**Proteome of human IMR90 lung fibroblasts one day after hydrogen peroxide exposure (rows 1–422 of 845)**

Proliferating early-passage IMR90 human lung fibroblasts were exposed to 500 µM hydrogen peroxide for 2 hours. They were lysed 24 hours after the peroxide was removed and compared with untreated cells. A sublethal pulse of hydrogen peroxide causes oxidative damage to DNA and proteins and can push fibroblasts toward cell-cycle arrest.

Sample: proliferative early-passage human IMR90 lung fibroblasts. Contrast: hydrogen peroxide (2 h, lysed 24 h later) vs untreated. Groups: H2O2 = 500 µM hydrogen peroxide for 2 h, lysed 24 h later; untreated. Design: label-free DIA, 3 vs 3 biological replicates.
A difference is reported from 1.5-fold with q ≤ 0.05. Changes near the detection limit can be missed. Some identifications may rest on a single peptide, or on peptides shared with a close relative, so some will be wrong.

Of 8282 proteins compared, 275 were higher and 570 lower in “H2O2” than in “untreated”.

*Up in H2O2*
symbol,description,factor
EML5,Echinoderm microtubule-associated protein-like 5,8.1x
HMOX1,Heme oxygenase 1,5.5x
SESN2,Sestrin-2,5.1x
STC1,Stanniocalcin-1,4.7x
CDKN1A,Cyclin-dependent kinase inhibitor 1,4.3x
ALAS1,"5-aminolevulinate synthase, non-specific, mitochondrial",4.3x
ABCA1,Phospholipid-transporting ATPase ABCA1,3.9x
GPAT3,Glycerol-3-phosphate acyltransferase 3,3.6x
MMP1,Interstitial collagenase,3.5x
GCSH,"Glycine cleavage system H protein, mitochondrial",3.3x
SMOX,Spermine oxidase,3.2x
IRS2,Insulin receptor substrate 2,3.1x
VNN1,Pantetheinase,3x
PID1,"PTB-containing, cubilin and LRP1-interacting protein",3x
MAST4,Microtubule-associated serine/threonine-protein kinase 4,3x
ASNS,Asparagine synthetase [glutamine-hydrolyzing],2.9x
KBTBD8,Kelch repeat and BTB domain-containing protein 8,2.8x
PCDH12,Protocadherin-12,2.8x
FBXO10,F-box only protein 10,2.7x
SLC25A36,Solute carrier family 25 member 36,2.7x
COQ10B,"Coenzyme Q-binding protein COQ10 homolog B, mitochondrial",2.6x
LUM,Lumican,2.6x
PTGS2,Prostaglandin G/H synthase 2,2.6x
IL1RAP,Interleukin-1 receptor accessory protein,2.6x
TGFBR3,Transforming growth factor beta receptor type 3,2.6x
SSNA1,Microtubule nucleation factor SSNA1,2.6x
NRIP3,Nuclear receptor-interacting protein 3,2.6x
OSGIN1,Oxidative stress-induced growth inhibitor 1,2.5x
CFD,Complement factor D,2.5x
CTSV,Cathepsin L2,2.4x
F10,Coagulation factor X,2.4x
PSAT1,Phosphoserine aminotransferase,2.4x
ABI3BP,Target of Nesh-SH3,2.4x
CTH,Cystathionine gamma-lyase,2.3x
SERPING1,Plasma protease C1 inhibitor,2.3x
SPARCL1,SPARC-like protein 1,2.3x
NCBP2AS2,Protein NCBP2AS2,2.3x
UQCC5,Ubiquinol-cytochrome c reductase complex assembly factor 5,2.3x
PSPH,Phosphoserine phosphatase,2.2x
CNTN1,Contactin-1,2.2x
SERPINF1,Pigment epithelium-derived factor,2.2x
EIF4EBP1,Eukaryotic translation initiation factor 4E-binding protein 1,2.2x
PROS1,Vitamin K-dependent protein S,2.2x
COMP,Cartilage oligomeric matrix protein,2.2x
FMOD,Fibromodulin,2.2x
ICOSLG,ICOS ligand,2.2x
CP,Ceruloplasmin,2.1x
TMED7,Transmembrane emp24 domain-containing protein 7,2.1x
BPGM,Bisphosphoglycerate mutase,2.1x
PPM1D,Protein phosphatase 1D,2.1x
NUDT14,Uridine diphosphate glucose pyrophosphatase NUDT14,2.1x
RDH10,Retinol dehydrogenase 10,2.1x
ITPRIP,"Inositol 1,4,5-trisphosphate receptor-interacting protein",2.1x
DNAL4,Dynein axonemal light chain 4,2.1x
MLLT11,Protein AF1q,2.1x
CAVIN2,Caveolae-associated protein 2,2.1x
TIMM8A,Mitochondrial import inner membrane translocase subunit Tim8 A,2.1x
CTSK,Cathepsin K,2.1x
CEBPB,CCAAT/enhancer-binding protein beta,2.1x
DYRK1B,Dual specificity tyrosine-phosphorylation-regulated kinase 1B,2.1x
FLYWCH1,FLYWCH-type zinc finger-containing protein 1,2.1x
RPUSD1,RNA pseudouridylate synthase domain-containing protein 1,2.1x
PRELID1,"PRELI domain-containing protein 1, mitochondrial",2.1x
FAM241A,Uncharacterized protein FAM241A,2x
KLK11,Kallikrein-11,2x
IGFALS,Insulin-like growth factor-binding protein complex acid labile subunit,2x
PRUNE2,Protein prune homolog 2,2x
RASSF3,Ras association domain-containing protein 3,2x
TMEM18,Transmembrane protein 18,2x
CA13,Carbonic anhydrase 13,2x
UBE2D2,Ubiquitin-conjugating enzyme E2 D2,2x
NCAM1,Neural cell adhesion molecule 1,2x
UPP1,Uridine phosphorylase 1,2x
HMGA2,High mobility group protein HMGI-C,2x
PLVAP,Plasmalemma vesicle-associated protein,2x
NIPA1,Magnesium transporter NIPA1,2x
ORMDL2,ORM1-like protein 2,2x
RGS3,Regulator of G-protein signaling 3,2x
FAM53C,Protein FAM53C,2x
BASP1,Brain acid soluble protein 1,1.9x
ARHGAP24,Rho GTPase-activating protein 24,1.9x
ARF3,ADP-ribosylation factor 3,1.9x
SLC22A8,Organic anion transporter 3,1.9x
KDELR1,ER lumen protein-retaining receptor 1,1.9x
SRXN1,Sulfiredoxin-1,1.9x
TP53,Cellular tumor antigen p53,1.9x
TMEM35B,Transmembrane protein 35B,1.9x
PRKCD,Protein kinase C delta type,1.9x
MST1,Hepatocyte growth factor-like protein,1.9x
RAB5IF,GEL complex subunit OPTI,1.9x
SERPINE2,Glia-derived nexin,1.9x
FAM210B,"Protein FAM210B, mitochondrial",1.9x
DDR1,Epithelial discoidin domain-containing receptor 1,1.9x
PHLDA3,Pleckstrin homology-like domain family A member 3,1.9x
CTSL,Procathepsin L,1.9x
FBLN1,Fibulin-1,1.9x
DUSP23,Dual specificity protein phosphatase 23,1.9x
CNNM4,Metal transporter CNNM4,1.8x
REEP6,Receptor expression-enhancing protein 6,1.8x
ABHD2,Monoacylglycerol lipase ABHD2,1.8x
ABHD4,(Lyso)-N-acylphosphatidylethanolamine lipase,1.8x
FABP4,"Fatty acid-binding protein, adipocyte",1.8x
ARL8A,ADP-ribosylation factor-like protein 8A,1.8x
SLC7A5,Large neutral amino acids transporter small subunit 1,1.8x
SLC25A38,Mitochondrial glycine transporter,1.8x
SPP2,Secreted phosphoprotein 24,1.8x
TMEM19,Transmembrane protein 19,1.8x
C1orf122,Uncharacterized protein C1orf122,1.8x
PPARD,Peroxisome proliferator-activated receptor delta,1.8x
NHLRC3,NHL repeat-containing protein 3,1.8x
PRG4,Proteoglycan 4,1.8x
ARG1,Arginase-1,1.8x
A2ML1,Alpha-2-macroglobulin-like protein 1,1.8x
SLC25A39,Mitochondrial glutathione transporter SLC25A39,1.8x
SERPINB2,Plasminogen activator inhibitor 2,1.8x
CES2,Cocaine esterase,1.8x
MYCBP,c-Myc-binding protein,1.8x
CARS1,"Cysteine--tRNA ligase, cytoplasmic",1.8x
AP1S1,AP-1 complex subunit sigma-1A,1.8x
MGST1,Microsomal glutathione S-transferase 1,1.8x
POLR2K,"DNA-directed RNA polymerases I, II, and III subunit RPABC4",1.8x
GAP43,Neuromodulin,1.7x
SLC7A11,Cystine/glutamate transporter,1.7x
COL9A1,Collagen alpha-1(IX) chain,1.7x
GPX3,Glutathione peroxidase 3,1.7x
MMADHC,Cobalamin trafficking protein CblD,1.7x
NEU1,Sialidase-1,1.7x
ATP6V0C,V-type proton ATPase 16 kDa proteolipid subunit c,1.7x
RCAN1,Calcipressin-1,1.7x
CST6,Cystatin-M,1.7x
SLC3A2,Amino acid transporter heavy chain SLC3A2,1.7x
OPLAH,5-oxoprolinase,1.7x
RPP14,Ribonuclease P protein subunit p14,1.7x
MGST2,Microsomal glutathione S-transferase 2,1.7x
THBS4,Thrombospondin-4,1.7x
LCP1,Plastin-2,1.7x
HEMK1,MTRF1L release factor glutamine methyltransferase,1.7x
POSTN,Periostin,1.7x
GFPT2,Glutamine--fructose-6-phosphate aminotransferase [isomerizing] 2,1.7x
HTATIP2,Protein HTATIP2,1.7x
SAMD8,Sphingomyelin synthase-related protein 1,1.7x
COLEC10,Collectin-10,1.7x
PTMA,Prothymosin alpha,1.7x
NAV3,Neuron navigator 3,1.7x
RRM2B,Ribonucleoside-diphosphate reductase subunit M2 B,1.7x
LDAF1,Lipid droplet assembly factor 1,1.7x
ITPKC,Inositol-trisphosphate 3-kinase C,1.7x
DNAJC15,DnaJ homolog subfamily C member 15,1.7x
ABHD5,1-acylglycerol-3-phosphate O-acyltransferase ABHD5,1.7x
PLSCR4,Phospholipid scramblase 4,1.7x
SIGMAR1,Sigma non-opioid intracellular receptor 1,1.7x
PLEKHM1,Pleckstrin homology domain-containing family M member 1,1.7x
SERF2,Small EDRK-rich factor 2,1.7x
REEP2,Receptor expression-enhancing protein 2,1.7x
PEX12,Peroxisome assembly protein 12,1.7x
SMIM7,Small integral membrane protein 7,1.7x
DNASE2,Deoxyribonuclease-2-alpha,1.7x
C3,Complement C3,1.7x
GRN,Progranulin,1.7x
PSENEN,Gamma-secretase subunit PEN-2,1.7x
DHRS7,Dehydrogenase/reductase SDR family member 7,1.7x
AIFM2,Ferroptosis suppressor protein 1,1.7x
ARF1,ADP-ribosylation factor 1,1.6x
ATP6V1G1,V-type proton ATPase subunit G 1,1.6x
AP5S1,AP-5 complex subunit sigma-1,1.6x
PRNP,,1.6x
MARCKSL1,MARCKS-related protein,1.6x
NDRG1,Protein NDRG1,1.6x
FBRS,Probable fibrosin-1,1.6x
N4BP2L2,NEDD4-binding protein 2-like 2,1.6x
LAMTOR4,Ragulator complex protein LAMTOR4,1.6x
RPP25,Ribonuclease P protein subunit p25,1.6x
CARD6,Caspase recruitment domain-containing protein 6,1.6x
MCL1,Induced myeloid leukemia cell differentiation protein Mcl-1,1.6x
NTM,Neurotrimin,1.6x

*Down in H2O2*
gene,protein name,factor
PCLAF,PCNA-associated factor,6.8x
LRR1,Leucine-rich repeat protein 1,6.8x
PSRC1,Proline/serine-rich coiled-coil protein 1,6.6x
KIF20A,Kinesin-like protein KIF20A,5.9x
CCNA2,Cyclin-A2,5.5x
RRM2,Ribonucleoside-diphosphate reductase subunit M2,4.8x
WDR76,WD repeat-containing protein 76,4.8x
HELLS,Lymphoid-specific helicase,4.5x
COL1A1,Collagen alpha-1(I) chain,4.5x
CDC25C,M-phase inducer phosphatase 3,4.3x
PLK1,Serine/threonine-protein kinase PLK1,4.3x
CCN1,CCN family member 1,4.3x
KIFC1,Kinesin-like protein KIFC1,4.1x
ANLN,Anillin,4.1x
ALDH6A1,"Methylmalonate-semialdehyde/malonate-semialdehyde dehydrogenase [acylating], mitochondrial",3.9x
AURKB,Aurora kinase B,3.8x
SKP2,S-phase kinase-associated protein 2,3.8x
TPX2,Targeting protein for Xklp2,3.8x
CACHD1,VWFA and cache domain-containing protein 1,3.7x
ECT2,Protein ECT2,3.7x
PRC1,Protein regulator of cytokinesis 1,3.7x
NUSAP1,Nucleolar and spindle-associated protein 1,3.7x
UBE2T,Ubiquitin-conjugating enzyme E2 T,3.7x
CCN2,CCN family member 2,3.7x
COL1A2,Collagen alpha-2(I) chain,3.7x
FADS2,Acyl-CoA 6-desaturase,3.6x
CCNB1,G2/mitotic-specific cyclin-B1,3.5x
KIF23,Kinesin-like protein KIF23,3.5x
UHRF1,E3 ubiquitin-protein ligase UHRF1,3.5x
ROR2,Tyrosine-protein kinase transmembrane receptor ROR2,3.5x
GADD45GIP1,Large ribosomal subunit protein mL64,3.4x
PRRX2,Paired mesoderm homeobox protein 2,3.4x
AURKA,Aurora kinase A,3.4x
OXTR,Oxytocin receptor,3.4x
PCOLCE,Procollagen C-endopeptidase enhancer 1,3.4x
SLBP,Histone RNA hairpin-binding protein,3.3x
CHEK1,Serine/threonine-protein kinase Chk1,3.2x
PPIA,Peptidyl-prolyl cis-trans isomerase A,3.2x
MRPS23,Small ribosomal subunit protein mS23,3.1x
MASTL,Serine/threonine-protein kinase greatwall,3.1x
RACGAP1,Rac GTPase-activating protein 1,3.1x
COL12A1,Collagen alpha-1(XII) chain,3x
SKA3,Spindle and kinetochore-associated protein 3,3x
TIMELESS,Protein timeless homolog,3x
FDFT1,Squalene synthase,3x
S1PR3,Sphingosine 1-phosphate receptor 3,3x
MRPL11,Large ribosomal subunit protein uL11m,3x
CIT,Citron Rho-interacting kinase,2.8x
ARSJ,Arylsulfatase J,2.8x
MRPL37,Large ribosomal subunit protein mL37,2.8x
FANCD2,Fanconi anemia group D2 protein,2.8x
BNC2,Zinc finger protein basonuclin-2,2.8x
INCENP,Inner centromere protein,2.8x
TTK,Dual specificity protein kinase TTK,2.8x
OSGEPL1,"tRNA N6-adenosine threonylcarbamoyltransferase, mitochondrial",2.7x
SLFN11,Schlafen family member 11,2.7x
NDUFAF7,"Protein arginine methyltransferase NDUFAF7, mitochondrial",2.7x
PDGFRB,Platelet-derived growth factor receptor beta,2.7x
PRR11,Proline-rich protein 11,2.7x
DHFR,Dihydrofolate reductase,2.7x
CKAP2,Cytoskeleton-associated protein 2,2.7x
SLIT2,Slit homolog 2 protein,2.7x
COL6A1,Collagen alpha-1(VI) chain,2.6x
KIF2C,Kinesin-like protein KIF2C,2.6x
TOP2A,DNA topoisomerase 2-alpha,2.6x
SHCBP1,SHC SH2 domain-binding protein 1,2.6x
NUF2,Kinetochore protein Nuf2,2.6x
FANCI,Fanconi anemia group I protein,2.6x
COL6A2,Collagen alpha-2(VI) chain,2.6x
KIF4A,Chromosome-associated kinesin KIF4A,2.6x
TK1,"Thymidine kinase, cytosolic",2.6x
NDUFAF4,NADH dehydrogenase [ubiquinone] 1 alpha subcomplex assembly factor 4,2.6x
CDCA8,Borealin,2.6x
SRF,Serum response factor,2.6x
KIF22,Kinesin-like protein KIF22,2.6x
MRPL38,Large ribosomal subunit protein mL38,2.5x
GTSE1,G2 and S phase-expressed protein 1,2.5x
NDC80,Kinetochore protein NDC80 homolog,2.5x
SORT1,Sortilin,2.5x
CCNB2,G2/mitotic-specific cyclin-B2,2.5x
HMGCR,3-hydroxy-3-methylglutaryl-coenzyme A reductase,2.5x
ATAD2,ATPase family AAA domain-containing protein 2,2.5x
MRPS18B,Small ribosomal subunit protein mS40,2.5x
KIF11,Kinesin-like protein KIF11,2.5x
TPM1,Tropomyosin alpha-1 chain,2.4x
PRIM1,DNA primase small subunit,2.4x
ADGRG6,Adhesion G-protein coupled receptor G6,2.4x
SKA1,SKA complex subunit 1,2.4x
MRPS30,Large ribosomal subunit protein mL65,2.4x
COMTD1,Catechol O-methyltransferase domain-containing protein 1,2.4x
MRPL40,Large ribosomal subunit protein mL40,2.4x
APLP2,Amyloid beta precursor like protein 2,2.4x
SLC38A4,Sodium-coupled neutral amino acid transporter 4,2.4x
DAP3,Small ribosomal subunit protein mS29,2.4x
GFM2,"Ribosome-releasing factor 2, mitochondrial",2.4x
ASF1B,Histone chaperone ASF1B,2.4x
NCAPD3,Condensin-2 complex subunit D3,2.4x
MRPL24,Large ribosomal subunit protein uL24m,2.4x
DLGAP5,Disks large-associated protein 5,2.4x
NSD2,Histone-lysine N-methyltransferase NSD2,2.3x
MRPL54,Large ribosomal subunit protein mL54,2.3x
POLD3,DNA polymerase delta subunit 3,2.3x
BDKRB1,B1 bradykinin receptor,2.3x
BMPR1A,Bone morphogenetic protein receptor type-1A,2.3x
SYT11,Synaptotagmin-11,2.3x
COL16A1,Collagen alpha-1(XVI) chain,2.3x
ZRSR2,U2 small nuclear ribonucleoprotein auxiliary factor 35 kDa subunit-related protein 2,2.3x
MRPS12,Small ribosomal subunit protein uS12m,2.3x
MRPS18A,Large ribosomal subunit protein mL66,2.3x
MRPL49,Large ribosomal subunit protein mL49,2.3x
COL18A1,Collagen alpha-1(XVIII) chain,2.3x
PBK,Lymphokine-activated killer T-cell-originated protein kinase,2.3x
ERAL1,"GTPase Era, mitochondrial",2.3x
MTNAP1,Mitochondrial nucleoid-associated protein 1,2.3x
IGFBP5,Insulin-like growth factor-binding protein 5,2.3x
TMEM248,Transmembrane protein 248,2.3x
CTHRC1,Collagen triple helix repeat-containing protein 1,2.3x
KPNA2,Importin subunit alpha-1,2.3x
NCAPG2,Condensin-2 complex subunit G2,2.3x
MMS22L,Protein MMS22-like,2.3x
DIAPH3,Protein diaphanous homolog 3,2.3x
ENDOG,"Endonuclease G, mitochondrial",2.3x
RAD18,E3 ubiquitin-protein ligase RAD18,2.3x
MRPL45,Large ribosomal subunit protein mL45,2.3x
HMGCS1,"Hydroxymethylglutaryl-CoA synthase, cytoplasmic",2.3x
COL4A1,Collagen alpha-1(IV) chain,2.2x
JPT1,Jupiter microtubule associated homolog 1,2.2x
DNMT1,DNA (cytosine-5)-methyltransferase 1,2.2x
TUBAL3,Tubulin alpha chain-like 3,2.2x
TPM2,Tropomyosin beta chain,2.2x
MRPS11,Small ribosomal subunit protein uS11m,2.2x
MRPL55,Large ribosomal subunit protein mL55,2.2x
MRPL19,Large ribosomal subunit protein bL19m,2.2x
PKMYT1,Membrane-associated tyrosine- and threonine-specific cdc2-inhibitory kinase,2.2x
MRPS9,Small ribosomal subunit protein uS9m,2.2x
MRPS35,Small ribosomal subunit protein mS35,2.2x
RBL1,Retinoblastoma-like protein 1,2.2x
COQ8B,"Atypical kinase COQ8B, mitochondrial",2.2x
SYTL2,Synaptotagmin-like protein 2,2.2x
GAS6,Growth arrest-specific protein 6,2.2x
HMMR,Hyaluronan mediated motility receptor,2.2x
MGME1,Mitochondrial genome maintenance exonuclease 1,2.2x
PRSS12,Neurotrypsin,2.2x
POLA2,DNA polymerase alpha subunit B,2.2x
ALDH1L2,Mitochondrial 10-formyltetrahydrofolate dehydrogenase,2.2x
MRPS31,Small ribosomal subunit protein mS31,2.2x
MRPL41,Large ribosomal subunit protein mL41,2.2x
MRPS28,Small ribosomal subunit protein bS1m,2.2x
MRPL9,Large ribosomal subunit protein bL9m,2.2x
TFAM,"Transcription factor A, mitochondrial",2.2x
MRPL58,Large ribosomal subunit protein mL62,2.1x
TMEM132A,Transmembrane protein 132A,2.1x
FAM83D,Protein FAM83D,2.1x
HDHD5,Haloacid dehalogenase-like hydrolase domain-containing 5,2.1x
RAD51,DNA repair protein RAD51 homolog 1,2.1x
ACTG1,"Actin, cytoplasmic 2",2.1x
MRPS26,Small ribosomal subunit protein mS26,2.1x
SQLE,Squalene monooxygenase,2.1x
MT-ND5,NADH-ubiquinone oxidoreductase chain 5,2.1x
MRPL15,Large ribosomal subunit protein uL15m,2.1x
ZFHX4,Zinc finger homeobox protein 4,2.1x
RHOJ,Rho-related GTP-binding protein RhoJ,2.1x
FIGNL1,Fidgetin-like protein 1,2.1x
LDLR,Low-density lipoprotein receptor,2.1x
CHAF1A,Chromatin assembly factor 1 subunit A,2.1x
CDC45,Cell division control protein 45 homolog,2.1x
CLDN11,Claudin-11,2.1x
CD248,Endosialin,2.1x
NOA1,Nitric oxide-associated protein 1,2.1x
CCDC85C,Coiled-coil domain-containing protein 85C,2.1x
TYRO3,Tyrosine-protein kinase receptor TYRO3,2.1x
LIG1,DNA ligase 1,2.1x
MOXD1,DBH-like monooxygenase protein 1,2.1x
PRIM2,DNA primase large subunit,2.1x
DGLUCY,"D-glutamate cyclase, mitochondrial",2.1x
ACTG2,"Actin, gamma-enteric smooth muscle",2.1x

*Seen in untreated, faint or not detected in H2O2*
gene name,protein,replicates detected
TIPIN,TIMELESS-interacting protein,3/3
CDCA7,Cell division cycle-associated protein 7,3/3
KPNA7,Importin subunit alpha-8,3/3
KIT,Mast/stem cell growth factor receptor Kit,3/3
GPR161,G-protein coupled receptor 161,3/3
BUB1,Mitotic checkpoint serine/threonine-protein kinase BUB1,3/3
ASPM,Abnormal spindle-like microcephaly-associated protein,3/3
UNG,Uracil-DNA glycosylase,3/3
CHCHD1,Small ribosomal subunit protein mS37,3/3
DHTKD1,2-oxoadipate dehydrogenase complex component E1,3/3
MRPS18C,Small ribosomal subunit protein bS18m,3/3
ALKBH1,Nucleic acid dioxygenase ALKBH1,3/3
MCEE,"Methylmalonyl-CoA epimerase, mitochondrial",3/3
RBFA,"Putative ribosome-binding factor A, mitochondrial",3/3
BRIP1,Fanconi anemia group J protein,3/3
POLK,DNA polymerase kappa,3/3
KNL1,Outer kinetochore KNL1 complex subunit KNL1,3/3
CCNE2,G1/S-specific cyclin-E2,3/3
FBXO5,F-box only protein 5,3/3
LAYN,Layilin,3/3
GMNN,Geminin,3/3
SCOC,Short coiled-coil protein,3/3
CDCA7L,Cell division cycle-associated 7-like protein,3/3
BRCA2,Breast cancer type 2 susceptibility protein,3/3
CRISPLD2,Cysteine-rich secretory protein LCCL domain-containing 2,3/3
FAM111B,Serine protease FAM111B,3/3
DNA2,DNA replication ATP-dependent helicase/nuclease DNA2,3/3
ACOT2,"Acyl-coenzyme A thioesterase 2, mitochondrial",3/3
PTCD2,"Pentatricopeptide repeat-containing protein 2, mitochondrial",3/3
CDC25B,M-phase inducer phosphatase 2,3/3
CLSPN,Claspin,3/3
POLE2,DNA polymerase epsilon subunit 2,3/3
EXO1,Exonuclease 1,3/3
DZIP3,E3 ubiquitin-protein ligase DZIP3,3/3
BDNF,Neurotrophic factor BDNF precursor form,3/3
RNF168,E3 ubiquitin-protein ligase RNF168,3/3
IL32,Interleukin-32,3/3
CDCA2,Cell division cycle-associated protein 2,3/3
WEE1,Wee1-like protein kinase,3/3
CRY1,Cryptochrome-1,3/3
PCDHGB7,Protocadherin gamma-B7,3/3
TEDC1,Tubulin epsilon and delta complex protein 1,3/3
FYN,Tyrosine-protein kinase Fyn,3/3
CDT1,DNA replication factor Cdt1,3/3
CCDC14,Coiled-coil domain-containing protein 14,3/3
USP1,Ubiquitin carboxyl-terminal hydrolase 1,3/3
CXCL12,Stromal cell-derived factor 1,3/3
CDCA4,Cell division cycle-associated protein 4,3/3
NEIL3,Endonuclease 8-like 3,3/3
GEN1,Flap endonuclease GEN homolog 1,3/3
CDKN3,Cyclin-dependent kinase inhibitor 3,3/3
NGRN,Neugrin,3/3
NRIP1,Nuclear receptor-interacting protein 1,3/3
MIS18BP1,Mis18-binding protein 1,3/3
SHPRH,E3 ubiquitin-protein ligase SHPRH,3/3
NTHL1,Endonuclease III-like protein 1,3/3
AMOT,Angiomotin,3/3
STIL,SCL-interrupting locus protein,3/3
MCM10,Protein MCM10 homolog,3/3
ERRFI1,ERBB receptor feedback inhibitor 1,3/3
BCOR,BCL-6 corepressor,3/3
PCDH7,Protocadherin-7,3/3
ARHGAP11A,Rho GTPase-activating protein 11A,3/3
CDC7,Cell division cycle 7-related protein kinase,3/3
ABHD17C,Alpha/beta hydrolase domain-containing protein 17C,3/3
RAD51AP1,RAD51-associated protein 1,3/3
JAM2,Junctional adhesion molecule B,3/3
ATAD5,ATPase family AAA domain-containing protein 5,3/3
DONSON,Protein downstream neighbor of Son,3/3
POLR3G,DNA-directed RNA polymerase III subunit RPC7,3/3
EID2,EP300-interacting inhibitor of differentiation 2,3/3

Heme oxygenase 1, sestrin-2 and the p53 target CDKN1A (p21) rise, consistent with oxidative and DNA-damage signalling. Proteins of S phase and mitosis such as cyclin A2, cyclin B1, PLK1, AURKB and RRM2 decrease. The type I collagen chains COL1A1 and COL1A2 are also lower.